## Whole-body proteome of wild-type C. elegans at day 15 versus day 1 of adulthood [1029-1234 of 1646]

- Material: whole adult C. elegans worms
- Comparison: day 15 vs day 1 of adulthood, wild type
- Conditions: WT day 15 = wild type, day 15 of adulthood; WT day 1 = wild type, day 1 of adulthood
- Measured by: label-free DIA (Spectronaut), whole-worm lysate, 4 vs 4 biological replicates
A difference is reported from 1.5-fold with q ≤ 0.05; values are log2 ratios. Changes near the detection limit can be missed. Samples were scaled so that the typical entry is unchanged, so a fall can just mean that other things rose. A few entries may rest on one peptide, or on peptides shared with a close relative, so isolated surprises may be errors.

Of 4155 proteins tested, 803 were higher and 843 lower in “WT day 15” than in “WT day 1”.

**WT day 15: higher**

| gene name | protein name | log2 ratio | consistent replicates |
| --- | --- | --- | --- |
| nep-1 | Neprilysin-1 | +1.0 | 4/4 |
| CELE_K03B4.2 | HUN domain-containing protein | +1.0 | 4/4 |
| CELE_T07F10.1 | Aminopeptidase | +1.0 | 4/4 |
| CELE_F32H5.3 | FMRF-Like Peptide | +1.0 | 4/4 |
| CELE_Y111B2A.3 | Helicase sen1 | +1.0 | 4/4 |
| klp-12 | Kinesin-like protein klp-12 | +1.0 | 4/4 |
| nex-1 | Annexin | +1.0 | 4/4 |
| usip-1 | U6 snRNA-specific terminal uridylyltransferase | +1.0 | 4/4 |
| ned-8 | Ubiquitin-like protein NEDD8 | +1.0 | 4/4 |
| obr-3 | Oxysterol Binding protein (OSBP) Related | +1.0 | 4/4 |
| C25H3.3 | Acyl-coenzyme A thioesterase 13 | +1.0 | 4/4 |
| pes-8 | Patterned Expression Site | +1.0 | 4/4 |
| ttr-8 | TransThyretin-Related family domain | +1.0 | 4/4 |
| CELE_F29B9.8 | Serpentine Receptor, class T | +1.0 | 4/4 |
| hpo-32 | Remorin_C domain-containing protein | +1.0 | 4/4 |
| CELE_DY3.8 | SWEET sugar transporter | +1.0 | 4/4 |
| ddi-1 | Protein DDI1 homolog 1 | +1.0 | 4/4 |
| eif-3.L | Eukaryotic translation initiation factor 3 subunit L | +1.0 | 4/4 |
| srp-7 | Serine or cysteine protease inhibitor | +1.0 | 4/4 |
| gad-1 | Gastrulation defective protein 1 | +1.0 | 4/4 |
| CELE_M05D6.2 | T-complex protein 11-like protein 1 | +1.0 | 4/4 |
| spp-10 | SaPosin-like Protein family | +1.0 | 4/4 |
| CELE_F35E12.6 | CUB-like domain-containing protein | +1.0 | 4/4 |
| pfas-1 | Probable phosphoribosylformylglycinamidine synthase | +1.0 | 4/4 |
| eif-6 | Eukaryotic translation initiation factor 6 | +1.0 | 4/4 |
| CELE_Y47D3A.29 | DNA polymerase | +1.0 | 4/4 |
| ctsa-1.1 | Serine carboxypeptidase ctsa-1.1 | +1.0 | 4/4 |
| inx-9 | Innexin | +1.0 | 4/4 |
| srp-2 | Serpin domain-containing protein | +1.0 | 4/4 |
| daf-18 | Phosphatidylinositol 3,4,5-trisphosphate 3-phosphatase and dual-specificity protein phosphatase daf-18 | +1.0 | 4/4 |
| skr-7 | Skp1-related protein | +1.0 | 4/4 |
| unc-108 | Ras-related protein Rab-2 | +1.0 | 4/4 |
| rnr-1 | Ribonucleoside-diphosphate reductase large subunit | +1.0 | 4/4 |
| B0416.5 | Uncharacterized protein B0416.5 | +1.0 | 4/4 |
| daf-4 | Cell surface receptor daf-4 | +1.0 | 4/4 |
| C17G1.2 | Uncharacterized protein | +1.0 | 4/4 |
| pqn-89 | Prion-like-(Q/N-rich)-domain-bearing protein | +1.0 | 4/4 |
| CELE_F02D8.4 | Peptidase M14 carboxypeptidase A domain-containing protein | +1.0 | 4/4 |
| rnr-2 | Ribonucleoside-diphosphate reductase small chain | +1.0 | 4/4 |
| C36B7.6 | Cleft lip and palate transmembrane protein 1 homolog | +1.0 | 3/3 |
| CELE_F55B11.3 | DUF19 domain-containing protein | +1.0 | 4/4 |
| cah-4 | Carbonic AnHydrase | +1.0 | 4/4 |
| rab-14 | RAB family | +1.0 | 4/4 |
| mec-5 | MEC-5 | +1.0 | 4/4 |
| CELE_T24B8.3 | Prothymosin alpha | +1.0 | 4/4 |
| CELE_F08D12.3 | CC domain-containing protein | +1.0 | 4/4 |
| lin-40 | DIOX_N domain-containing protein | +1.0 | 4/4 |
| hsp-43 | Heat Shock Protein | +1.0 | 4/4 |
| CELE_Y4C6B.7 | Activin_recp domain-containing protein | +1.0 | 4/4 |
| rsd-2 | AF-9 ANC1 homology domain-containing protein | +1.0 | 3/3 |
| CELE_F15B9.10 | TPM domain-containing protein | +1.0 | 4/4 |
| CELE_Y94H6A.3 | PRP16 | +1.0 | 2/2 |
| pxl-1 | Paxillin homolog 1 | +1.0 | 4/4 |
| cebp-1 | CCAAT/enhancer-binding protein homolog 1 | +1.0 | 4/4 |
| srap-1 | Serine Rich Adhesion Protein-like | +1.0 | 4/4 |
| C30H6.8 | protein-disulfide reductase | +1.0 | 4/4 |
| ugt-13 | UDP-GlucuronosylTransferase | +1.0 | 4/4 |
| mua-6 | Intermediate filament protein ifa-2 | +1.0 | 4/4 |
| F21D5.5 | Uncharacterized protein F21D5.5 | +1.0 | 4/4 |
| unc-64 | Syntaxin-1A homolog | +1.0 | 4/4 |
| cec-4 | Chromo domain-containing protein cec-4 | +0.9 | 4/4 |
| set-26 | Histone-lysine N-methyltransferase set-26 | +0.9 | 4/4 |
| B0205.13 | NADH dehydrogenase [ubiquinone] 1 alpha subcomplex subunit 1 | +0.9 | 4/4 |
| CELE_F53C3.13 | Phosphatidic acid phosphatase type 2/haloperoxidase domain-containing protein | +0.9 | 4/4 |
| srr-4 | Serpentine Receptor, class R | +0.9 | 4/4 |
| blos-2 | Biogenesis of lysosome-related organelles complex 1 subunit 2 | +0.9 | 4/4 |
| CELE_Y38C1AA.7 | DUF7087 domain-containing protein | +0.9 | 4/4 |
| CELE_W08F4.3 | Sigma non-opioid intracellular receptor 1 | +0.9 | 4/4 |
| CELE_Y75B8A.14 | GPN-loop GTPase 3 | +0.9 | 4/4 |
| lex-1 | Tat-binding homolog 7 | +0.9 | 4/4 |
| sec-10 | Exocyst complex component 5 | +0.9 | 4/4 |
| Y37D8A.2 | Putative phospholipase B-like 1 | +0.9 | 4/4 |
| mix-1 | Mitotic chromosome and X-chromosome-associated protein mix-1 | +0.9 | 4/4 |
| vha-19 | V-type proton ATPase subunit S1 | +0.9 | 4/4 |
| CELE_T24A6.20 | YitH/HolE acetyltransferase (GNAT) domain-containing protein | +0.9 | 4/4 |
| CELE_R08E3.1 | EGF-like domain-containing protein | +0.9 | 4/4 |
| mdt-9 | Guanine nucleotide exchange factor MSS4 | +0.9 | 4/4 |
| srp-6 | Serine or cysteine protease inhibitor | +0.9 | 4/4 |
| mrp-3 | Uncharacterized protein | +0.9 | 3/3 |
| nrf-5 | Nose resistant to fluoxetine protein 5 | +0.9 | 4/4 |
| ssp-34 | Sperm-specific class P protein 34 | +0.9 | 4/4 |
| CELE_F17E9.5 | DUF7087 domain-containing protein | +0.9 | 4/4 |
| clh-1 | Chloride channel protein | +0.9 | 4/4 |
| CELE_Y62H9A.3 | Candidate secreted effector protein | +0.9 | 4/4 |
| B0507.2 | BRO1 domain-containing protein BROX homolog | +0.9 | 3/3 |
| tag-290 | BPTI/Kunitz inhibitor domain-containing protein | +0.9 | 4/4 |
| sac-1 | SAC1 PIP phosphatase (Yeast Suppressor of ACtin) homolog | +0.9 | 4/4 |
| hlh-30 | Helix-loop-helix protein 30 | +0.9 | 4/4 |
| him-4 | High Incidence of Males (Increased X chromosome loss) | +0.9 | 4/4 |
| aat-3 | Amino Acid Transporter | +0.9 | 4/4 |
| CELE_T12G3.4 | Strictosidine synthase conserved region domain-containing protein | +0.9 | 4/4 |
| CELE_Y71H2B.2 | Phosphorylated adapter RNA export protein | +0.9 | 4/4 |
| unc-84 | Nuclear migration and anchoring protein unc-84 | +0.9 | 4/4 |
| ethe-1 | ETHE1 (Human ETHylmalonic Encephalopathy) homolog | +0.9 | 4/4 |
| prx-14 | PeRoXisome assembly factor | +0.9 | 4/4 |
| lea-1 | Plant Late Embryo Abundant (LEA) related | +0.9 | 4/4 |
| ubxn-3 | UBX domain-containing protein 3 | +0.9 | 4/4 |
| cal-5 | CALmodulin related genes | +0.9 | 4/4 |
| lntl-1 | LIN-24 (Twenty-four) Like | +0.9 | 4/4 |
| him-10 | Kinetochore protein Nuf2 homolog | +0.9 | 4/4 |
| C07A12.7 | TOM1-like protein 2 | +0.9 | 4/4 |
| snb-2 | SyNaptoBrevin related | +0.9 | 4/4 |
| sax-7 | Sensory AXon guidance | +0.9 | 4/4 |

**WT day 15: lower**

| gene | protein name | log2 ratio | consistent replicates |
| --- | --- | --- | --- |
| CELE_F17A9.4 | NADH:flavin oxidoreductase/NADH oxidase N-terminal domain-containing protein | -1.0 | 2/2 |
| CELE_F45H10.3 | NADH dehydrogenase [ubiquinone] 1 alpha subcomplex subunit 7 | -1.0 | 4/4 |
| CELE_R07H5.8 | Adenosine kinase | -1.0 | 4/4 |
| nduo-5 | NADH-ubiquinone oxidoreductase chain 5 | -1.0 | 4/4 |
| ifp-1 | Intermediate filament protein ifp-1 | -1.0 | 3/3 |
| amt-4 | Ammonium transporter | -1.0 | 4/4 |
| rpoa-2 | DNA-directed RNA polymerase I subunit RPA2 homolog | -1.0 | 4/4 |
| CELE_H06H21.8 | CHK kinase-like domain-containing protein | -1.0 | 2/2 |
| CD4.3 | Small ribosomal subunit protein uS10 domain-containing protein | -1.0 | 3/3 |
| coq-6 | Ubiquinone biosynthesis monooxygenase COQ6, mitochondrial | -1.0 | 4/4 |
| CELE_F39H12.3 | RIIa domain-containing protein | -1.0 | 4/4 |
| gstk-1 | Glutathione S-transferase kappa 1 | -1.0 | 4/4 |
| C48B6.2 | U3 small nucleolar ribonucleoprotein protein imp3 | -1.0 | 4/4 |
| idh-2 | Isocitrate dehydrogenase | -1.0 | 4/4 |
| ant-1.1 | Adenine Nucleotide Translocator | -1.0 | 4/4 |
| CELE_W04C9.2 | MICOS complex subunit MIC13 | -1.0 | 4/4 |
| CELE_F35D11.5 | Cytochrome c oxidase assembly factor 3 | -1.0 | 4/4 |
| mrps-9 | Small ribosomal subunit protein uS9m | -1.0 | 4/4 |
| mccc-1 | MethylCrotonoyl-Coenzyme A Carboxylase (Alpha) | -1.0 | 4/4 |
| rpl-14 | Ribosomal Protein, Large subunit | -1.0 | 4/4 |
| daf-41 | Co-chaperone protein daf-41 | -1.0 | 4/4 |
| ola-1 | Obg-like ATPase 1 | -1.0 | 4/4 |
| C44B7.7 | gamma-glutamylcyclotransferase | -1.0 | 4/4 |
| eef-1G | Probable elongation factor 1-gamma | -1.0 | 4/4 |
| tdo-2 | Tryptophan 2,3-dioxygenase | -1.0 | 4/4 |
| CELE_Y49E10.16 | Fungal lipase-type domain-containing protein | -1.0 | 4/4 |
| laf-1 | ATP-dependent RNA helicase laf-1 | -1.0 | 4/4 |
| iff-1 | Eukaryotic translation initiation factor 5A-1 | -1.0 | 4/4 |
| enol-1 | Enolase | -1.0 | 4/4 |
| tnt-4 | TropoNin T | -1.0 | 4/4 |
| CELE_W09D10.1 | Arf-GAP domain-containing protein | -1.0 | 4/4 |
| mct-4 | MonoCarboxylate Transporter family | -1.0 | 4/4 |
| dpyd-1 | Dihydropyrimidine dehydrogenase [NADP(+)] | -1.0 | 4/4 |
| scpl-4 | Mitochondrial import inner membrane translocase subunit TIM50 | -1.0 | 4/4 |
| CELE_ZK899.2 | Acyltransferase 3 domain-containing protein | -1.0 | 4/4 |
| C32F10.8 | alanine transaminase | -1.0 | 4/4 |
| CELE_T02H6.11 | Cytochrome b-c1 complex subunit 7 | -1.0 | 4/4 |
| C04F12.5 | Activin_recp domain-containing protein | -1.0 | 4/4 |
| nduo-1 | NADH-ubiquinone oxidoreductase chain 1 | -1.0 | 4/4 |
| mdh-1 | Malate dehydrogenase, cytoplasmic | -1.0 | 4/4 |
| F52B11.2 | Probable phosphomannomutase | -1.0 | 4/4 |
| CELE_F09C8.1 | Triacylglycerol lipase | -1.0 | 4/4 |
| ugt-23 | UDP-glucuronosyltransferase | -1.0 | 4/4 |
| hsp-3 | Heat shock 70 kDa protein C | -1.0 | 4/4 |
| CELE_Y47G6A.22 | DeHydrogenases, Short chain | -1.0 | 4/4 |
| tin-44 | Probable mitochondrial import inner membrane translocase subunit tin-44 | -1.0 | 4/4 |
| cbs-1 | Cystathionine beta-synthase cbs-1 | -1.0 | 4/4 |
| hpo-18 | ATP synthase subunit epsilon, mitochondrial | -1.0 | 4/4 |
| rps-3 | Small ribosomal subunit protein uS3 | -1.0 | 4/4 |
| lin-41 | Protein lin-41 | -1.0 | 4/4 |
| nep-22 | NEPrilysin metallopeptidase family | -0.9 | 4/4 |
| dnj-11 | DNaJ domain (Prokaryotic heat shock protein) | -0.9 | 4/4 |
| rps-17 | Small ribosomal subunit protein eS17 | -0.9 | 4/4 |
| atp-3 | ATP synthase subunit | -0.9 | 4/4 |
| tag-147 | BTB domain-containing protein | -0.9 | 4/4 |
| pdha-1 | Probable pyruvate dehydrogenase E1 component subunit alpha, mitochondrial | -0.9 | 4/4 |
| alp-1 | ALP/Enigma encoding | -0.9 | 4/4 |
| CELE_R31.2 | Ubiquitin-like domain-containing protein | -0.9 | 4/4 |
| CELE_Y69E1A.2 | Nematode Specific Peptide family | -0.9 | 4/4 |
| atp-1 | ATP synthase subunit alpha, mitochondrial | -0.9 | 4/4 |
| CELE_F49D11.10 | WD_REPEATS_REGION domain-containing protein | -0.9 | 3/3 |
| Y43F8C.13 | Nucleoside hydrolase | -0.9 | 4/4 |
| rnp-6 | Poly(U)-binding-splicing factor rnp-6 | -0.9 | 4/4 |
| C18E9.2 | Translocation protein SEC62 | -0.9 | 4/4 |
| hrpa-1 | Heterogeneous nuclear ribonucleoprotein A1 | -0.9 | 4/4 |
| cco-1 | Cytochrome C Oxidase | -0.9 | 4/4 |
| misc-1 | Mitochondrial 2-oxoglutarate/malate carrier protein | -0.9 | 4/4 |
| acaa-2 | ACetyl-CoA Acyltransferase 2 homolog | -0.9 | 4/4 |
| CELE_Y22D7AL.10 | 10 kDa heat shock protein, mitochondrial | -0.9 | 4/4 |
| nuo-6 | NADH Ubiquinone Oxidoreductase | -0.9 | 4/4 |
| C06A1.2 | Transcellular chaperone signaling (X)cross tissue | -0.9 | 4/4 |
| sth-1 | Novel protein | -0.9 | 2/2 |
| CELE_cTel55X.1 | FAR-17a/AIG1-like protein | -0.9 | 3/3 |
| T24H10.1 | Putative transcription elongation factor S-II | -0.9 | 4/4 |
| C30G12.2 | DeHydrogenases, Short chain | -0.9 | 3/3 |
| mrps-18C | Large ribosomal subunit protein uL3m | -0.9 | 4/4 |
| tnc-2 | Troponin C, isoform 2 | -0.9 | 4/4 |
| CELE_F17C8.9 | Aspartate dehydrogenase domain-containing protein | -0.9 | 4/4 |
| C44B7.11 | Putative endoplasmic reticulum metallopeptidase 1-B | -0.9 | 4/4 |
| mrps-28 | Mitochondrial Ribosomal Protein, Small | -0.9 | 4/4 |
| CELE_Y71H2AM.11 | Peptidase M20 dimerisation domain-containing protein | -0.9 | 4/4 |
| lact-9 | Beta-LACTamase domain containing | -0.9 | 2/2 |
| nst-1 | Guanine nucleotide-binding protein-like 3 homolog | -0.9 | 4/4 |
| ard-1 | Alcohol/Ribitol Dehydrogenase family | -0.9 | 4/4 |
| dhs-28 | DeHydrogenases, Short chain | -0.9 | 4/4 |
| mrpl-15 | Mitochondrial Ribosomal Protein, Large | -0.9 | 4/4 |
| CELE_W04C9.4 | Uncharacterized protein | -0.9 | 4/4 |
| rsd-3 | ENTH domain-containing protein | -0.9 | 4/4 |
| cct-4 | T-complex protein 1 subunit delta | -0.9 | 4/4 |
| sqd-1 | Homologous to Drosophila SQD (Squid) protein | -0.9 | 4/4 |
| CELE_F40A3.6 | Uncharacterized protein | -0.9 | 4/4 |
| unc-54 | Myosin-4 | -0.9 | 4/4 |
| tald-1 | Transaldolase | -0.9 | 4/4 |
| sdha-1 | Succinate dehydrogenase [ubiquinone] flavoprotein subunit, mitochondrial | -0.9 | 4/4 |
| CELE_VF13D12L.3 | Malate dehydrogenase | -0.9 | 4/4 |
| ile-1 | ERGIC-53-like protein | -0.9 | 4/4 |
| gta-1 | Probable 4-aminobutyrate aminotransferase, mitochondrial | -0.9 | 4/4 |
| myo-1 | Myosin-1 | -0.9 | 4/4 |
| cey-3 | C. Elegans Y-box | -0.9 | 4/4 |
| dhod-1 | Dihydroorotate dehydrogenase (quinone), mitochondrial | -0.9 | 4/4 |
| CELE_Y63D3A.7 | NADH dehydrogenase [ubiquinone] 1 alpha subcomplex subunit 2 | -0.8 | 4/4 |
| sdhb-1 | Succinate dehydrogenase [ubiquinone] iron-sulfur subunit, mitochondrial | -0.8 | 4/4 |
| puf-12 | Pumilio domain-containing protein 12 | -0.8 | 4/4 |